Title: Calpain-1 catalytic subunit (CAPN1), Equus caballus

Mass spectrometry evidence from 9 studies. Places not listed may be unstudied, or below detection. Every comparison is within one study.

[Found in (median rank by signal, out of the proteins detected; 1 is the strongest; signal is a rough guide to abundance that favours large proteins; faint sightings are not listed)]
- right ventricle  no. 590 of 4600 (1 study)
- common digital extensor tendon  no. 580 of 3800 (1 study)
- deep digital flexor tendon  no. 590 of 3900 (1 study)
- superficial digital flexor tendon  no. 660 of 4600 (1 study)
- left atrium  no. 690 of 3100 (3 studies, 460 to 1100)
- myofibroblasts  no. 720 of 3200 (1 study)
- endometrium  no. 600 of 2000 (1 study)
- right atrium  no. 830 of 3900 (2 studies, 450 to 1200)
- dental pulp  no. 420 of 880 (1 study)
- left ventricle  no. 890 of 3600 (2 studies, 580 to 1200)
- articular cartilage  no. 1100 of 3000 (1 study)

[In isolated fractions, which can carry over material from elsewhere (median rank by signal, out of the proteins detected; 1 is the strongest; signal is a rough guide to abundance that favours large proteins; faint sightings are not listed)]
- blood plasma, depleted of abundant proteins  no. 240 of 930 (1 study)